## Proteome of human liver microsomes (104,000 g pellet) [1-319 of 3830]

Liver homogenate was spun at 7,400 g, intended to remove nuclei, debris and heavy mitochondria, and the supernatant was then spun at 104,000 g for an hour. The pellet, the microsomal fraction, is usually taken to consist mostly of vesicles derived from the endoplasmic reticulum. In this study, however, ER proteins were enriched only about threefold over whole liver, far less than expected. The fraction also retained mitochondrial, nuclear and cytosolic proteins in proportions close to those of whole liver. It is widely used to measure drug metabolism by cytochrome P450 enzymes.

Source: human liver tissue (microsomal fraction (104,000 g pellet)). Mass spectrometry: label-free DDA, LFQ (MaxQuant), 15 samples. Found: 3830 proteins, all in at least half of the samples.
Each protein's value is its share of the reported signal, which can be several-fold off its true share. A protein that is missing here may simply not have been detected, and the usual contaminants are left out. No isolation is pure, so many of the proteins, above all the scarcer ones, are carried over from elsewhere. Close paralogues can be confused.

Rank	Gene	Accession	Amount (%)
1	CES1	P23141	3.2
2	EPHX1	P07099	2.5
3	HBA1	P69905	1.8
4	HBB	P68871	1.7
5	P4HB	P07237	1.4
6	HSP90B1	P14625	1.3
7	ADH1B	P00325	1.2
8	CPS1	P31327	1.2
9	ALB	P02768	1.1
10	ACSL1	P33121	0.97
11	GLUD1	P00367	0.89
12	CALR	P27797	0.88
13	AGL	P35573	0.73
14	RDH16	O75452	0.73
15	ATP5F1B	P06576	0.72
16	HSPA5	P11021	0.72
17	SLC27A5	Q9Y2P5	0.7
18	PDIA4	P13667	0.68
19	PDIA3	P30101	0.67
20	FMO3	P31513	0.66
21	GANAB	Q14697	0.64
22	MTTP	P55157	0.61
23	CYP2A6	A0A087WTI7	0.57
24	CYB5A	P00167	0.56
25	EEF1A1/EEF1A1P5	P68104	0.48
26	ALDOB	P05062	0.48
27	ACTG1	P63261	0.48
28	MTHFD1	P11586	0.47
29	ATP5F1A	P25705	0.46
30	CYP2C8	P10632	0.46
31	HADHA	P40939	0.45
32	AGXT	P21549	0.43
33	CYP3A4	P08684	0.43
34	FTL	P02792	0.43
35	CANX	P27824	0.43
36	GSTA2	P09210	0.41
37	RPN1	P04843	0.4
38	C3	P01024	0.39
39	POR	P16435	0.38
40	HSD17B6	O14756	0.37
41	CLTC	Q00610	0.37
42	ADH4	P08319	0.37
43	PYGL	P06737	0.37
44	UGT2B4	P06133	0.36
45	CYP1A2	P05177	0.36
46	CYP4F3	Q08477	0.36
47	ANXA6	P08133	0.34
48	RRBP1	Q9P2E9	0.34
49	ASS1	P00966	0.34
50	SLC25A6	P12236	0.33
51	PDIA6	Q15084	0.33
52	FMO5	P49326	0.33
53	UGP2	Q16851	0.32
54	TF	P02787	0.32
55	HSD17B13	Q7Z5P4	0.32
56	PPIB	P23284	0.31
57	CYP2E1	P05181	0.3
58	NNT	Q13423	0.3
59	MAOB	P27338	0.3
60	UGT2B7	P16662	0.29
61	CYP4A11	Q02928	0.29
62	ARG1	P05089	0.29
63	EHHADH	Q08426	0.29
64	ALDH3A2	P51648	0.28
65	C4A	P0C0L4	0.28
66	SLC25A13	Q9UJS0	0.27
67	CYP2C19	P33261	0.27
68	FTCD	O95954	0.26
69	HMGCS2	P54868	0.26
70	UGT2B10	P36537	0.26
71	SLC27A2	O14975	0.25
72	RPN2	P04844	0.24
73	HSD11B1	P28845	0.24
74	FABP1	P07148	0.24
75	PEBP1	P30086	0.24
76	FTH1	P02794	0.24
77	FASN	P49327	0.23
78	ALDH1A1	P00352	0.23
79	HP	P00738	0.23
80	AOX1	Q06278	0.23
81	CES2	O00748	0.23
82	CYB5R3	P00387	0.22
83	TMT1A	Q9H8H3	0.22
84	HSD17B4	P51659	0.22
85	IGHG1	P01857	0.21
86	UGT1A4	P22310	0.2
87	RPS27A	P62979	0.2
88	DECR1	Q16698	0.2
89	UGT2B17	O75795	0.2
90	PRKCSH	P14314	0.2
91	PHB1	P35232	0.2
92	SND1	Q7KZF4	0.19
93	MYH9	P35579	0.19
94	PGRMC1	O00264	0.19
95	CYP2C9	P11712	0.19
96	HADHB	P55084	0.19
97	RPL4	P36578	0.19
98	DCXR	Q7Z4W1	0.19
99	EEF2	P13639	0.19
100	GAPDH	P04406	0.18
101	ACADVL	P49748	0.18
102	APOA1	P02647	0.18
103	H6PD	O95479	0.18
104	AIFM1	O95831	0.18
105	GYS2	P54840	0.18
106	ALDH1L1	O75891	0.18
107	ALDH2	P05091	0.18
108	CAT	P04040	0.17
109	BHMT	Q93088	0.17
110	HYOU1	Q9Y4L1	0.17
111	APMAP	Q9HDC9	0.17
112	RPS9	P46781	0.17
113	MAOA	P21397	0.17
114	PRDX4	Q13162	0.17
115	CYP2D6	P10635	0.17
116	RPLP0	P05388	0.17
117	RPS3	P23396	0.17
118	CTSD	P07339	0.17
119	VDAC1	P21796	0.16
120	APOB	P04114	0.16
121	ADH1C	P00326	0.16
122	RPL13	P26373	0.16
123	ERP29	P30040	0.16
124	SLC4A1	P02730	0.16
125	ALDH6A1	Q02252	0.16
126	PHB2	Q99623	0.15
127	ACAT1	P24752	0.15
128	RPSA	P08865	0.15
129	RPS3A	P61247	0.15
130	PCYOX1	Q9UHG3	0.15
131	ACAA2	P42765	0.15
132	LSS	P48449	0.15
133	RPL3	P39023	0.15
134	HSPD1	P10809	0.15
135	ACSL5	Q9ULC5	0.15
136	BDH1	Q02338	0.15
137	FGA	P02671	0.15
138	RPS4X	P62701	0.14
139	MT-CO2	P00403	0.14
140	SLC2A2	P11168	0.14
141	MTCH2	Q9Y6C9	0.14
142	AADAC	P22760	0.14
143	LRP1	Q07954	0.14
144	RPL18	Q07020	0.14
145	LMAN1	P49257	0.14
146	STT3A	P46977	0.14
147	REEP6	Q96HR9	0.14
148	PON1	P27169	0.13
149	UGT2B15	P54855	0.13
150	HSPA8	P11142	0.13
151	TUBA1B	P68363	0.13
152	ENTPD5	O75356	0.13
153	ETFDH	Q16134	0.13
154	ATP2A2	P16615	0.13
155	ECH1	Q13011	0.13
156	GATM	P50440	0.13
157	RTN4	Q9NQC3	0.13
158	APOE	P02649	0.13
159	RPL6	Q02878	0.13
160	SORD	Q00796	0.13
161	HDLBP	Q00341	0.13
162	RPS2	P15880	0.12
163	CYP8B1	Q9UNU6	0.12
164	PC	P11498	0.12
165	HSD17B12	Q53GQ0	0.12
166	TPP1	O14773	0.12
167	MSN	P26038	0.12
168	ANXA4	P09525	0.12
169	SERPINA1	P01009	0.12
170	RPL7	P18124	0.12
171	UQCRC2	P22695	0.12
172	SDHA	P31040	0.12
173	RPS7	P62081	0.11
174	DDOST	P39656	0.11
175	EIF3A	Q14152	0.11
176	SLC25A1	P53007	0.11
177	OTC	P00480	0.11
178	SHMT1	P34896	0.11
179	RPS11	P62280	0.11
180	UGGT1	Q9NYU2	0.11
181	MTARC2	Q969Z3	0.11
182	RACK1	P63244	0.11
183	PRDX1	Q06830	0.11
184	VCP	P55072	0.11
185	IQGAP2	Q13576	0.11
186	SOD1	P00441	0.11
187	SCCPDH	Q8NBX0	0.11
188	PCK2	Q16822	0.1
189	RPL5	P46777	0.1
190	SLC25A3	Q00325	0.1
191	BCAP31	P51572	0.1
192	STOM	P27105	0.1
193	PON3	Q15166	0.1
194	RPL15	P61313	0.1
195	ATP1A1	P05023	0.1
196	RPL13A	P40429	0.099
197	GOT2	P00505	0.098
198	MOGS	Q13724	0.098
199	RPS16	P62249	0.097
200	RPS18	P62269	0.097
201	RPS5	P46782	0.096
202	HSP90AA1	P07900	0.096
203	RPS13	P62277	0.096
204	RPL14	P50914	0.094
205	TXNDC5	Q8NBS9	0.094
206	ACAA1	P09110	0.093
207	HRG	P04196	0.093
208	ERP44	Q9BS26	0.093
209	UQCRC1	P31930	0.093
210	RPS6	P62753	0.093
211	ATP5PD	O75947	0.093
212	ABCD3	P28288	0.092
213	HSD17B11	Q8NBQ5	0.092
214	ATP5PO	P48047	0.092
215	ATP5PB	P24539	0.091
216	RPL7A	P62424	0.091
217	RPLP2	P05387	0.09
218	ATP5F1C	P36542	0.09
219	SDHB	P21912	0.089
220	COX4I1	P13073	0.089
221	HBD	P02042	0.089
222	ASGR1	P07306	0.088
223	FBP1	P09467	0.088
224	DHCR24	Q15392	0.088
225	TECR	Q9NZ01	0.088
226	RPS8	P62241	0.087
227	RPL26	P61254	0.087
228	MLEC	Q14165	0.086
229	ERLIN2	O94905	0.085
230	RPL35A	P18077	0.085
231	STBD1	O95210	0.084
232	ALDH4A1	P30038	0.084
233	A2M	P01023	0.084
234	TKFC	Q3LXA3	0.084
235	REEP5	Q00765	0.083
236	RPL8	P62917	0.082
237	SLC25A20	O43772	0.082
238	TPP2	P29144	0.081
239	PSMA1	P25786	0.081
240	TMT1B	Q6UX53	0.081
241	SEC61A1/SEC61A2	P61619	0.081
242	LDHA	P00338	0.081
243	RPL17	P18621	0.081
244	RPL19	P84098	0.08
245	VTN	P04004	0.08
246	SEC23A	Q15436	0.08
247	PDIA5	Q14554	0.079
248	PFKL	P17858	0.079
249	TUBB4B	P68371	0.079
250	RPS14	P62263	0.079
251	RPL11	P62913	0.079
252	ANXA2/ANXA2P2	P07355	0.078
253	EBP	Q15125	0.078
254	ENO1	P06733	0.078
255	TPI1	P60174	0.077
256	RPS20	P60866	0.077
257	PGM1	P36871	0.077
258	TMEM205	Q6UW68	0.077
259	AKR1C1	Q04828	0.076
260	HSPA9	P38646	0.076
261	IMMT	Q16891	0.076
262	HSD17B2	P37059	0.076
263	NIPSNAP1	Q9BPW8	0.076
264	UGT1A1	P22309	0.075
265	AP2B1	P63010	0.074
266	CYP27A1	Q02318	0.074
267	TMED10	P49755	0.074
268	SFXN1	Q9H9B4	0.074
269	UGT1A6	P19224	0.073
270	RPS19	P39019	0.073
271	PRXL2A	Q9BRX8	0.072
272	IDH1	O75874	0.072
273	PRDX6	P30041	0.071
274	RPL23A	P62750	0.071
275	CKAP4	Q07065	0.071
276	FGG	P02679	0.071
277	DHRS1	Q96LJ7	0.07
278	RPL12	P30050	0.07
279	ANPEP	P15144	0.07
280	ARSL	P51690	0.07
281	GLYAT	Q6IB77	0.07
282	ADH6	P28332	0.069
283	HACD3	Q9P035	0.069
284	FKBP2	P26885	0.069
285	ECI2	O75521	0.069
286	ECHS1	P30084	0.069
287	PSMA7	O14818	0.069
288	AK2	P54819	0.068
289	HPD	P32754	0.068
290	PPIA	P62937	0.068
291	CALM2	E7EMB3	0.068
292	RPS17	P08708	0.067
293	MGST2	Q99735	0.067
294	RPL21	P46778	0.067
295	EIF5A/EIF5AL1	P63241	0.066
296	FGB	P02675	0.065
297	SPTA1	P02549	0.065
298	NDUFS1	P28331	0.064
299	DYNC1H1	Q14204	0.064
300	PGRMC2	O15173	0.064
301	GNAI2	P04899	0.064
302	FN1	P02751	0.064
303	RPL18A	Q02543	0.063
304	SERPINC1	P01008	0.063
305	CPT1A	P50416	0.063
306	AP2A1	O95782	0.063
307	IFIT5	Q13325	0.062
308	SPTB	P11277	0.062
309	TLN1	Q9Y490	0.062
310	LMAN2	Q12907	0.062
311	RPL28	P46779	0.062
312	HSPB1	P04792	0.062
313	ILVBL	A1L0T0	0.062
314	COPA	P53621	0.062
315	CBR1	P16152	0.061
316	CYP4F11	Q9HBI6	0.061
317	RPL10/RPL10L	P27635	0.061
318	RPL24	P83731	0.061
319	H3BN98	H3BN98	0.061

Endoplasmic reticulum residents are prominent: chaperones such as endoplasmin, calreticulin, BiP and several protein disulfide-isomerases, together with drug-metabolizing enzymes including CYP2C8, CYP3A4, CYP1A2, NADPH-cytochrome P450 reductase, cytochrome b5, FMO3 and UGT2B4. Mitochondrial enzymes (ATP synthase subunits, glutamate dehydrogenase, CPS1) and haemoglobin also rank high, which shows that the fraction is far from pure ER.